Title: RAB24 RAB24, member RAS onco family, Bos taurus

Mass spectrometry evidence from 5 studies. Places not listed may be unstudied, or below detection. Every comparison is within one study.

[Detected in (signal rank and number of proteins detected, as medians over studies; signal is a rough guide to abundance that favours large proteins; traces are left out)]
embryo | rank 660 of 1700 (1 study)
milk somatic cells | rank 1100 of 1500 (1 study)
submandibular gland | rank 2100 of 3100 (1 study)
kidney | rank 2800 of 5200 (1 study)
arcuate nucleus | rank 2800 of 4300 (1 study)